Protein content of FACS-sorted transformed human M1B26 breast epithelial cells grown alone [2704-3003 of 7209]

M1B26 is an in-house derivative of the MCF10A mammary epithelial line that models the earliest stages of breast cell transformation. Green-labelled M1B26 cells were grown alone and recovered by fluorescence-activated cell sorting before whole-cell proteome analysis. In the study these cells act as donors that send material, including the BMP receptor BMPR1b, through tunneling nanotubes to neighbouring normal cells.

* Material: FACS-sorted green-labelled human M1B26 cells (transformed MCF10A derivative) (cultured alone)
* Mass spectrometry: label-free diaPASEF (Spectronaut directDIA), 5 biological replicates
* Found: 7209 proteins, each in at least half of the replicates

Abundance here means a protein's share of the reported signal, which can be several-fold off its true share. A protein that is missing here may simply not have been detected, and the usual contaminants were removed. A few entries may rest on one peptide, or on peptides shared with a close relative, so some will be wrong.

2704. ENOPH1, Enolase-phosphatase E1 [Q9UHY7]: 48 ppm
2705. MED16, Mediator of RNA polymerase II transcription subunit 16 [Q9Y2X0]: 48 ppm
2706. CDC42EP4, Cdc42 effector protein 4 [Q9H3Q1]: 48 ppm
2707. LNPK, Endoplasmic reticulum junction formation protein lunapark [Q9C0E8]: 48 ppm
2708. GSK3A, Glycogen synthase kinase-3 alpha [P49840]: 48 ppm
2709. BCAR1, Breast cancer anti-estrogen resistance protein 1 [P56945]: 48 ppm
2710. TRIP12, E3 ubiquitin-protein ligase TRIP12 [Q14669]: 48 ppm
2711. DR1, Protein Dr1 [Q01658]: 48 ppm
2712. RNMT, mRNA cap guanine-N(7) methyltransferase [O43148]: 48 ppm
2713. AACS, Acetoacetyl-CoA synthetase [Q86V21]: 48 ppm
2714. PAWR, PRKC apoptosis WT1 regulator protein [Q96IZ0]: 48 ppm
2715. DHTKD1, 2-oxoadipate dehydrogenase complex component E1 [Q96HY7]: 48 ppm
2716. MRPS12, Small ribosomal subunit protein uS12m [O15235]: 48 ppm
2717. ATG3, Ubiquitin-like-conjugating enzyme ATG3 [Q9NT62]: 48 ppm
2718. GOPC, Golgi-associated PDZ and coiled-coil motif-containing protein [Q9HD26]: 48 ppm
2719. PPP4C, Serine/threonine-protein phosphatase 4 catalytic subunit [P60510]: 48 ppm
2720. DBNL, Drebrin-like protein [Q9UJU6]: 48 ppm
2721. TPMT, Thiopurine S-methyltransferase [P51580]: 48 ppm
2722. PEX11B, Peroxisomal membrane protein 11B [O96011]: 48 ppm
2723. STK24, Serine/threonine-protein kinase 24 [Q9Y6E0]: 48 ppm
2724. ZC3H14, Zinc finger CCCH domain-containing protein 14 [Q6PJT7]: 48 ppm
2725. SKIC2, Superkiller complex protein 2 [Q15477]: 48 ppm
2726. RDH13, Retinol dehydrogenase 13 [Q8NBN7]: 48 ppm
2727. FBXO22, F-box only protein 22 [Q8NEZ5]: 48 ppm
2728. DDX49, Probable ATP-dependent RNA helicase DDX49 [Q9Y6V7]: 48 ppm
2729. URI1, Unconventional prefoldin RPB5 interactor 1 [O94763]: 48 ppm
2730. ELMO3, Engulfment and cell motility protein 3 [Q96BJ8]: 48 ppm
2731. MAP3K20, Mitogen-activated protein kinase kinase kinase 20 [Q9NYL2]: 48 ppm
2732. POP1, Ribonucleases P/MRP protein subunit POP1 [Q99575]: 48 ppm
2733. ESF1, ESF1 homolog [Q9H501]: 47 ppm
2734. NPTN, Neuroplastin [Q9Y639]: 47 ppm
2735. TRAPPC5, Trafficking protein particle complex subunit 5 [Q8IUR0]: 47 ppm
2736. CDIPT, CDP-diacylglycerol--inositol 3-phosphatidyltransferase [O14735]: 47 ppm
2737. MAVS, Mitochondrial antiviral-signaling protein [Q7Z434]: 47 ppm
2738. SPRYD4, SPRY domain-containing protein 4 [Q8WW59]: 47 ppm
2739. RPAP3, RNA polymerase II-associated protein 3 [Q9H6T3]: 47 ppm
2740. SMCHD1, Structural maintenance of chromosomes flexible hinge domain-containing protein 1 [A6NHR9]: 47 ppm
2741. RAB13, Ras-related protein Rab-13 [P51153]: 47 ppm
2742. DNAJC10, DnaJ homolog subfamily C member 10 [Q8IXB1]: 47 ppm
2743. HDDC2, 5'-deoxynucleotidase HDDC2 [Q7Z4H3]: 47 ppm
2744. DUSP3, Dual specificity protein phosphatase 3 [P51452]: 47 ppm
2745. UFC1, Ubiquitin-fold modifier-conjugating enzyme 1 [Q9Y3C8]: 47 ppm
2746. HTATSF1, 17S U2 SnRNP complex component HTATSF1 [O43719]: 47 ppm
2747. XRCC4, DNA repair protein XRCC4 [Q13426]: 47 ppm
2748. CCDC12, Coiled-coil domain-containing protein 12 [Q8WUD4]: 47 ppm
2749. ATP6V1D, V-type proton ATPase subunit D [Q9Y5K8]: 47 ppm
2750. ECI2, Enoyl-CoA delta isomerase 2 [O75521]: 47 ppm
2751. INTS11, Integrator complex subunit 11 [Q5TA45]: 47 ppm
2752. CD70, CD70 antigen [P32970]: 47 ppm
2753. STXBP2, Syntaxin-binding protein 2 [Q15833]: 47 ppm
2754. NEDD4, E3 ubiquitin-protein ligase NEDD4 [P46934]: 47 ppm
2755. MTHFS, 5-formyltetrahydrofolate cyclo-ligase [P49914]: 47 ppm
2756. ACTR5, Actin-related protein 5 [Q9H9F9]: 47 ppm
2757. ZNF326, DBIRD complex subunit ZNF326 [Q5BKZ1]: 47 ppm
2758. SUN1, SUN domain-containing protein 1 [O94901]: 47 ppm
2759. DUS1L, tRNA-dihydrouridine(16/17) synthase [NAD(P)(+)]-like [Q6P1R4]: 47 ppm
2760. ITPRID2, Protein ITPRID2 [P28290]: 47 ppm
2761. NHLRC2, NHL repeat-containing protein 2 [Q8NBF2]: 47 ppm
2762. SIN3A, Paired amphipathic helix protein Sin3a [Q96ST3]: 47 ppm
2763. PRCP, Lysosomal Pro-X carboxypeptidase [P42785]: 47 ppm
2764. TBC1D15, TBC1 domain family member 15 [Q8TC07]: 47 ppm
2765. GLDC, Glycine dehydrogenase (decarboxylating), mitochondrial [P23378]: 46 ppm
2766. PNPLA6, Patatin-like phospholipase domain-containing protein 6 [Q8IY17]: 46 ppm
2767. AP1S2, AP-1 complex subunit sigma-2 [P56377]: 46 ppm
2768. CXorf38, Uncharacterized protein CXorf38 [Q8TB03]: 46 ppm
2769. CIAO1, Probable cytosolic iron-sulfur protein assembly protein CIAO1 [O76071]: 46 ppm
2770. CHD1L, Chromodomain-helicase-DNA-binding protein 1-like [Q86WJ1]: 46 ppm
2771. KRTCAP2, Dolichyl-diphosphooligosaccharide--protein glycosyltransferase subunit KCP2 [Q8N6L1]: 46 ppm
2772. M6PR, Cation-dependent mannose-6-phosphate receptor [P20645]: 46 ppm
2773. PARN, Poly(A)-specific ribonuclease PARN [O95453]: 46 ppm
2774. TELO2, Telomere length regulation protein TEL2 homolog [Q9Y4R8]: 46 ppm
2775. KLC2, Kinesin light chain 2 [Q9H0B6]: 46 ppm
2776. PPP2R5A, Serine/threonine-protein phosphatase 2A 56 kDa regulatory subunit alpha isoform [Q15172]: 46 ppm
2777. BACC1, BPTF-associated chromatin complex component 1 [Q8IXM2]: 46 ppm
2778. ARGLU1, Arginine and glutamate-rich protein 1 [Q9NWB6]: 46 ppm
2779. LZTFL1, Leucine zipper transcription factor-like protein 1 [Q9NQ48]: 46 ppm
2780. IRGQ, Immunity-related GTPase family Q protein [Q8WZA9]: 46 ppm
2781. TACC1, Transforming acidic coiled-coil-containing protein 1 [O75410]: 46 ppm
2782. LMF2, Lipase maturation factor 2 [Q9BU23]: 46 ppm
2783. KLHDC4, Kelch domain-containing protein 4 [Q8TBB5]: 46 ppm
2784. NDUFA2, NADH dehydrogenase [ubiquinone] 1 alpha subcomplex subunit 2 [O43678]: 46 ppm
2785. USP15, Ubiquitin carboxyl-terminal hydrolase 15 [Q9Y4E8]: 46 ppm
2786. PSME4, Proteasome activator complex subunit 4 [Q14997]: 46 ppm
2787. NAGK, N-acetyl-D-glucosamine kinase [Q9UJ70]: 46 ppm
2788. LPIN1, Phosphatidate phosphatase LPIN1 [Q14693]: 46 ppm
2789. ERC1, ELKS/Rab6-interacting/CAST family member 1 [Q8IUD2]: 46 ppm
2790. SAMHD1, Deoxynucleoside triphosphate triphosphohydrolase SAMHD1 [Q9Y3Z3]: 46 ppm
2791. ATG7, Ubiquitin-like modifier-activating enzyme ATG7 [O95352]: 45 ppm
2792. COQ6, Ubiquinone biosynthesis monooxygenase COQ6, mitochondrial [Q9Y2Z9]: 45 ppm
2793. QRICH1, Transcriptional regulator QRICH1 [Q2TAL8]: 45 ppm
2794. FECH, Ferrochelatase, mitochondrial [P22830]: 45 ppm
2795. NIF3L1, NIF3-like protein 1 [Q9GZT8]: 45 ppm
2796. RELA, Transcription factor p65 [Q04206]: 45 ppm
2797. MEAF6, Chromatin modification-related protein MEAF6 [Q9HAF1]: 45 ppm
2798. GIPC1, PDZ domain-containing protein GIPC1 [O14908]: 45 ppm
2799. MON2, Protein MON2 homolog [Q7Z3U7]: 45 ppm
2800. ELMOD2, ELMO domain-containing protein 2 [Q8IZ81]: 45 ppm
2801. CMAHP, Inactive cytidine monophosphate-N-acetylneuraminic acid hydroxylase [Q9Y471]: 45 ppm
2802. ORMDL2/ORMDL1, ORM1-like protein 2 [Q53FV1]: 45 ppm
2803. PIN4, Peptidyl-prolyl cis-trans isomerase NIMA-interacting 4 [Q9Y237]: 45 ppm
2804. ISCU, Iron-sulfur cluster assembly enzyme ISCU [Q9H1K1]: 45 ppm
2805. PPOX, Protoporphyrinogen oxidase [P50336]: 45 ppm
2806. MRPS33, Small ribosomal subunit protein mS33 [Q9Y291]: 45 ppm
2807. SEH1L, Nucleoporin SEH1 [Q96EE3]: 45 ppm
2808. SUPT6H, Transcription elongation factor SPT6 [Q7KZ85]: 45 ppm
2809. HSD17B7, 3-keto-steroid reductase/17-beta-hydroxysteroid dehydrogenase 7 [P56937]: 45 ppm
2810. RPP30, Ribonuclease P protein subunit p30 [P78346]: 45 ppm
2811. UBE2D2, Ubiquitin-conjugating enzyme E2 D2 [P62837]: 45 ppm
2812. TMED3, Transmembrane emp24 domain-containing protein 3 [Q9Y3Q3]: 45 ppm
2813. ANAPC5, Anaphase-promoting complex subunit 5 [Q9UJX4]: 45 ppm
2814. GGPS1, Geranylgeranyl pyrophosphate synthase [O95749]: 45 ppm
2815. EGFR, Epidermal growth factor receptor [P00533]: 45 ppm
2816. FLYWCH2, FLYWCH family member 2 [Q96CP2]: 45 ppm
2817. INTS13, Integrator complex subunit 13 [Q9NVM9]: 45 ppm
2818. STAT6, Signal transducer and activator of transcription 6 [P42226]: 45 ppm
2819. PPP4R1, Serine/threonine-protein phosphatase 4 regulatory subunit 1 [Q8TF05]: 44 ppm
2820. POLR2L, DNA-directed RNA polymerases I, II, and III subunit RPABC5 [P62875]: 44 ppm
2821. LPCAT2, Lysophosphatidylcholine acyltransferase 2 [Q7L5N7]: 44 ppm
2822. MBLAC2, Acyl-coenzyme A thioesterase MBLAC2 [Q68D91]: 44 ppm
2823. MEPCE, 7SK snRNA methylphosphate capping enzyme [Q7L2J0]: 44 ppm
2824. DDX56, Probable ATP-dependent RNA helicase DDX56 [Q9NY93]: 44 ppm
2825. BAZ1B, Tyrosine-protein kinase BAZ1B [Q9UIG0]: 44 ppm
2826. AGO2, Protein argonaute-2 [Q9UKV8]: 44 ppm
2827. WASL, Actin nucleation-promoting factor WASL [O00401]: 44 ppm
2828. PIK3R1, Phosphatidylinositol 3-kinase regulatory subunit alpha [P27986]: 44 ppm
2829. MYH1, Myosin-1 [P12882]: 44 ppm
2830. TMED2, Transmembrane emp24 domain-containing protein 2 [Q15363]: 44 ppm
2831. CISD1, CDGSH iron-sulfur domain-containing protein 1 [Q9NZ45]: 44 ppm
2832. RWDD1, RWD domain-containing protein 1 [Q9H446]: 44 ppm
2833. COX7B, Cytochrome c oxidase subunit 7B, mitochondrial [P24311]: 44 ppm
2834. EPS15, Epidermal growth factor receptor substrate 15 [P42566]: 44 ppm
2835. FSAF1, 40S small subunit processome assembly factor 1 [Q8NDD1]: 44 ppm
2836. ZNF638, Zinc finger protein 638 [Q14966]: 44 ppm
2837. ADPRS, ADP-ribosylhydrolase ARH3 [Q9NX46]: 44 ppm
2838. RBMS2, RNA-binding motif, single-stranded-interacting protein 2 [Q15434]: 44 ppm
2839. HCCS, Holocytochrome c-type synthase [P53701]: 44 ppm
2840. FMR1, Fragile X messenger ribonucleoprotein 1 [Q06787]: 44 ppm
2841. DERPC, Decreased expression in renal and prostate cancer protein [P0CG12]: 44 ppm
2842. CHMP4B, Charged multivesicular body protein 4b [Q9H444]: 44 ppm
2843. ITGAV, Integrin alpha-V [P06756]: 44 ppm
2844. PPP2R5E, Serine/threonine-protein phosphatase 2A 56 kDa regulatory subunit epsilon isoform [Q16537]: 44 ppm
2845. OR2L3, Olfactory receptor 2L3 [Q8NG85]: 44 ppm
2846. RP2, Protein XRP2 [O75695]: 44 ppm
2847. LZIC, Protein LZIC [Q8WZA0]: 44 ppm
2848. NUCB2, Nucleobindin-2 [P80303]: 44 ppm
2849. MORF4L1, Mortality factor 4-like protein 1 [Q9UBU8]: 43 ppm
2850. SRA1, Steroid receptor RNA activator 1 [Q9HD15]: 43 ppm
2851. MPHOSPH8, M-phase phosphoprotein 8 [Q99549]: 43 ppm
2852. LNPEP, Leucyl-cystinyl aminopeptidase [Q9UIQ6]: 43 ppm
2853. TMBIM1, Protein lifeguard 3 [Q969X1]: 43 ppm
2854. CDK9, Cyclin-dependent kinase 9 [P50750]: 43 ppm
2855. PDF, Peptide deformylase, mitochondrial [Q9HBH1]: 43 ppm
2856. CHD1, Chromodomain-helicase-DNA-binding protein 1 [O14646]: 43 ppm
2857. VPS16, Vacuolar protein sorting-associated protein 16 homolog [Q9H269]: 43 ppm
2858. LIG1, DNA ligase 1 [P18858]: 43 ppm
2859. NADK2, NAD kinase 2, mitochondrial [Q4G0N4]: 43 ppm
2860. NDUFS4, NADH dehydrogenase [ubiquinone] iron-sulfur protein 4, mitochondrial [O43181]: 43 ppm
2861. TMX4, Thioredoxin-related transmembrane protein 4 [Q9H1E5]: 43 ppm
2862. NDUFS3, NADH dehydrogenase [ubiquinone] iron-sulfur protein 3, mitochondrial [O75489]: 43 ppm
2863. RB1, Retinoblastoma-associated protein [P06400]: 43 ppm
2864. NOM1, Nucleolar MIF4G domain-containing protein 1 [Q5C9Z4]: 43 ppm
2865. TNPO2, Transportin-2 [O14787]: 43 ppm
2866. TUBGCP3, Gamma-tubulin complex component 3 [Q96CW5]: 43 ppm
2867. SSU72, RNA polymerase II subunit A C-terminal domain phosphatase SSU72 [Q9NP77]: 43 ppm
2868. MECR, Enoyl-[acyl-carrier-protein] reductase, mitochondrial [Q9BV79]: 43 ppm
2869. SOWAHC, Ankyrin repeat domain-containing protein SOWAHC [Q53LP3]: 43 ppm
2870. DUSP12, Dual specificity protein phosphatase 12 [Q9UNI6]: 43 ppm
2871. TXNRD2, Thioredoxin reductase 2, mitochondrial [Q9NNW7]: 43 ppm
2872. COQ8A, Atypical kinase COQ8A, mitochondrial [Q8NI60]: 43 ppm
2873. AARS2, Alanine--tRNA ligase, mitochondrial [Q5JTZ9]: 43 ppm
2874. COQ5, 2-methoxy-6-polyprenyl-1,4-benzoquinol methylase, mitochondrial [Q5HYK3]: 43 ppm
2875. RPRD2, Regulation of nuclear pre-mRNA domain-containing protein 2 [Q5VT52]: 43 ppm
2876. SSH3, Protein phosphatase Slingshot homolog 3 [Q8TE77]: 43 ppm
2877. VKORC1, Vitamin K epoxide reductase complex subunit 1 [Q9BQB6]: 43 ppm
2878. SDC1, Syndecan-1 [P18827]: 43 ppm
2879. LRCH3, DISP complex protein LRCH3 [Q96II8]: 43 ppm
2880. ATXN2, Ataxin-2 [Q99700]: 43 ppm
2881. ATG16L1, Autophagy-related protein 16-1 [Q676U5]: 43 ppm
2882. PPP1R13L, RelA-associated inhibitor [Q8WUF5]: 43 ppm
2883. SCYL1, N-terminal kinase-like protein [Q96KG9]: 43 ppm
2884. POLR1B, DNA-directed RNA polymerase I subunit RPA2 [Q9H9Y6]: 43 ppm
2885. DCAF8, DDB1- and CUL4-associated factor 8 [Q5TAQ9]: 43 ppm
2886. BRCC3, Lys-63-specific deubiquitinase BRCC36 [P46736]: 43 ppm
2887. RPF1, Ribosome production factor 1 [Q9H9Y2]: 43 ppm
2888. AP1S1, AP-1 complex subunit sigma-1A [P61966]: 43 ppm
2889. TAP2, Antigen peptide transporter 2 [Q03519]: 43 ppm
2890. RABEPK, Rab9 effector protein with kelch motifs [Q7Z6M1]: 43 ppm
2891. TBC1D5, TBC1 domain family member 5 [Q92609]: 43 ppm
2892. FAM136A, Protein FAM136A [Q96C01]: 43 ppm
2893. LGALS8, Galectin-8 [O00214]: 42 ppm
2894. LMAN2L, VIP36-like protein [Q9H0V9]: 42 ppm
2895. TMEM205, Transmembrane protein 205 [Q6UW68]: 42 ppm
2896. MBD2, Methyl-CpG-binding domain protein 2 [Q9UBB5]: 42 ppm
2897. PDCL3, Phosducin-like protein 3 [Q9H2J4]: 42 ppm
2898. RBMS1, RNA-binding motif, single-stranded-interacting protein 1 [P29558]: 42 ppm
2899. USP47, Ubiquitin carboxyl-terminal hydrolase 47 [Q96K76]: 42 ppm
2900. PPP2R5C, Serine/threonine-protein phosphatase 2A 56 kDa regulatory subunit gamma isoform [Q13362]: 42 ppm
2901. OTUD4, OTU domain-containing protein 4 [Q01804]: 42 ppm
2902. VPS13C, Intermembrane lipid transfer protein VPS13C [Q709C8]: 42 ppm
2903. MIX23, Protein MIX23 [Q4VC31]: 42 ppm
2904. PHF3, PHD finger protein 3 [Q92576]: 42 ppm
2905. TMEM126A, Transmembrane protein 126A [Q9H061]: 42 ppm
2906. STAT5B, Signal transducer and activator of transcription 5B [P51692]: 42 ppm
2907. CGGBP1, CGG triplet repeat-binding protein 1 [Q9UFW8]: 42 ppm
2908. PRSS54, Inactive serine protease 54 [Q6PEW0]: 42 ppm
2909. SYVN1, E3 ubiquitin-protein ligase synoviolin [Q86TM6]: 42 ppm
2910. SNX4, Sorting nexin-4 [O95219]: 42 ppm
2911. GNPDA2, Glucosamine-6-phosphate deaminase 2 [Q8TDQ7]: 42 ppm
2912. EARS2, Nondiscriminating glutamyl-tRNA synthetase EARS2, mitochondrial [Q5JPH6]: 42 ppm
2913. GIT1, ARF GTPase-activating protein GIT1 [Q9Y2X7]: 42 ppm
2914. CLASP2, CLIP-associating protein 2 [O75122]: 42 ppm
2915. VPS36, Vacuolar protein-sorting-associated protein 36 [Q86VN1]: 42 ppm
2916. RBM15, RNA-binding protein 15 [Q96T37]: 42 ppm
2917. ICAM1, Intercellular adhesion molecule 1 [P05362]: 42 ppm
2918. MOCOS, Molybdenum cofactor sulfurase [Q96EN8]: 42 ppm
2919. NRM, Nurim [Q8IXM6]: 42 ppm
2920. GATAD2A, Transcriptional repressor p66-alpha [Q86YP4]: 42 ppm
2921. SCRN2, Secernin-2 [Q96FV2]: 42 ppm
2922. BCR, Breakpoint cluster region protein [P11274]: 42 ppm
2923. XPC, DNA repair protein complementing XP-C cells [Q01831]: 42 ppm
2924. NPC1, NPC intracellular cholesterol transporter 1 [O15118]: 42 ppm
2925. CPS1, Carbamoyl-phosphate synthase [ammonia], mitochondrial [P31327]: 42 ppm
2926. GUK1, Guanylate kinase [Q16774]: 42 ppm
2927. HDAC3, Histone deacetylase 3 [O15379]: 42 ppm
2928. NT5DC2, 5'-nucleotidase domain-containing protein 2 [Q9H857]: 42 ppm
2929. ABI2, Abl interactor 2 [Q9NYB9]: 42 ppm
2930. PIGS, GPI-anchor transamidase component PIGS [Q96S52]: 42 ppm
2931. NUDT16L1, Tudor-interacting repair regulator protein [Q9BRJ7]: 42 ppm
2932. NIFK, MKI67 FHA domain-interacting nucleolar phosphoprotein [Q9BYG3]: 42 ppm
2933. RPS19BP1, Active regulator of SIRT1 [Q86WX3]: 42 ppm
2934. UCHL3, Ubiquitin carboxyl-terminal hydrolase isozyme L3 [P15374]: 42 ppm
2935. ACTG1, Actin, cytoplasmic 2 [P63261]: 42 ppm
2936. ARAP3, Arf-GAP with Rho-GAP domain, ANK repeat and PH domain-containing protein 3 [Q8WWN8]: 42 ppm
2937. TMED1, Transmembrane emp24 domain-containing protein 1 [Q13445]: 42 ppm
2938. NAB2, NGFI-A-binding protein 2 [Q15742]: 42 ppm
2939. PPT1, Palmitoyl-protein thioesterase 1 [P50897]: 42 ppm
2940. MPZL2, Myelin protein zero-like protein 2 [O60487]: 42 ppm
2941. TUBB8, Tubulin beta-8 chain [Q3ZCM7]: 41 ppm
2942. CCDC93, Coiled-coil domain-containing protein 93 [Q567U6]: 41 ppm
2943. TBL1XR1, F-box-like/WD repeat-containing protein TBL1XR1 [Q9BZK7]: 41 ppm
2944. DERL2, Derlin-2 [Q9GZP9]: 41 ppm
2945. LSR, Lipolysis-stimulated lipoprotein receptor [Q86X29]: 41 ppm
2946. OTUD7A, OTU domain-containing protein 7A [Q8TE49]: 41 ppm
2947. DDX51, ATP-dependent RNA helicase DDX51 [Q8N8A6]: 41 ppm
2948. RNF2, E3 ubiquitin-protein ligase RING2 [Q99496]: 41 ppm
2949. HAT1, Histone acetyltransferase type B catalytic subunit [O14929]: 41 ppm
2950. P3H1, Prolyl 3-hydroxylase 1 [Q32P28]: 41 ppm
2951. UNC119B, Protein unc-119 homolog B [A6NIH7]: 41 ppm
2952. OPA3, Optic atrophy 3 protein [Q9H6K4]: 41 ppm
2953. DENND10P1/DENND10, Putative DENN domain-containing protein 10 B [Q6NSW5]: 41 ppm
2954. XPO4, Exportin-4 [Q9C0E2]: 41 ppm
2955. S100A14, Protein S100-A14 [Q9HCY8]: 41 ppm
2956. AFG2A, ATPase family gene 2 protein homolog A [Q8NB90]: 41 ppm
2957. CSNK2A2, Casein kinase II subunit alpha' [P19784]: 41 ppm
2958. S100A4, Protein S100-A4 [P26447]: 41 ppm
2959. VPS45, Vacuolar protein sorting-associated protein 45 [Q9NRW7]: 41 ppm
2960. TMOD2, Tropomodulin-2 [Q9NZR1]: 41 ppm
2961. SQLE, Squalene monooxygenase [Q14534]: 41 ppm
2962. LYSMD2, LysM and putative peptidoglycan-binding domain-containing protein 2 [Q8IV50]: 41 ppm
2963. DUS3L, tRNA-dihydrouridine(47) synthase [NAD(P)(+)]-like [Q96G46]: 41 ppm
2964. TRIP11, Thyroid receptor-interacting protein 11 [Q15643]: 41 ppm
2965. PRIM1, DNA primase small subunit [P49642]: 41 ppm
2966. LYRM4, LYR motif-containing protein 4 [Q9HD34]: 41 ppm
2967. IRF3, Interferon regulatory factor 3 [Q14653]: 41 ppm
2968. NDUFB7, NADH dehydrogenase [ubiquinone] 1 beta subcomplex subunit 7 [P17568]: 41 ppm
2969. STRN3, Striatin-3 [Q13033]: 41 ppm
2970. POLG2, DNA polymerase subunit gamma-2 [Q9UHN1]: 41 ppm
2971. SMARCD2, SWI/SNF-related matrix-associated actin-dependent regulator of chromatin subfamily D member 2 [Q92925]: 41 ppm
2972. GOSR1, Golgi SNAP receptor complex member 1 [O95249]: 41 ppm
2973. OGG1, N-glycosylase/DNA lyase [O15527]: 41 ppm
2974. ACTA1, Actin, alpha skeletal muscle [P68133]: 41 ppm
2975. UTRN, Utrophin [P46939]: 41 ppm
2976. SDF2L1, Stromal cell-derived factor 2-like protein 1 [Q9HCN8]: 41 ppm
2977. MAOB, Amine oxidase [flavin-containing] B [P27338]: 41 ppm
2978. NBAS, NBAS subunit of NRZ tethering complex [A2RRP1]: 41 ppm
2979. PRC1, Protein regulator of cytokinesis 1 [O43663]: 41 ppm
2980. GCLM, Glutamate--cysteine ligase regulatory subunit [P48507]: 41 ppm
2981. BCL7A, B-cell CLL/lymphoma 7 protein family member A [Q4VC05]: 40 ppm
2982. AUH, Methylglutaconyl-CoA hydratase, mitochondrial [Q13825]: 40 ppm
2983. TFAP2A, Transcription factor AP-2-alpha [P05549]: 40 ppm
2984. MTX2, Metaxin-2 [O75431]: 40 ppm
2985. GATB, Glutamyl-tRNA(Gln) amidotransferase subunit B, mitochondrial [O75879]: 40 ppm
2986. EGLN1, Egl nine homolog 1 [Q9GZT9]: 40 ppm
2987. CCDC71, Coiled-coil domain-containing protein 71 [Q8IV32]: 40 ppm
2988. C17orf75, Protein Njmu-R1 [Q9HAS0]: 40 ppm
2989. PFKFB3, 6-phosphofructo-2-kinase/fructose-2,6-bisphosphatase 3 [Q16875]: 40 ppm
2990. COG5, Conserved oligomeric Golgi complex subunit 5 [Q9UP83]: 40 ppm
2991. AP1G2, AP-1 complex subunit gamma-like 2 [O75843]: 40 ppm
2992. PSMB9, Proteasome subunit beta type-9 [P28065]: 40 ppm
2993. CNOT6, CCR4-NOT transcription complex subunit 6 [Q9ULM6]: 40 ppm
2994. DDRGK1, DDRGK domain-containing protein 1 [Q96HY6]: 40 ppm
2995. TBK1, Serine/threonine-protein kinase TBK1 [Q9UHD2]: 40 ppm
2996. FOXK2, Forkhead box protein K2 [Q01167]: 40 ppm
2997. ACAA1, 3-ketoacyl-CoA thiolase, peroxisomal [P09110]: 40 ppm
2998. ZC3H13, Zinc finger CCCH domain-containing protein 13 [Q5T200]: 40 ppm
2999. CD46, Membrane cofactor protein [P15529]: 40 ppm
3000. HIKESHI, Protein Hikeshi [Q53FT3]: 40 ppm
3001. SLC27A3, Long-chain fatty acid transport protein 3 [Q5K4L6]: 40 ppm
3002. ELOA, Elongin-A [Q14241]: 40 ppm
3003. INTS9, Integrator complex subunit 9 [Q9NV88]: 40 ppm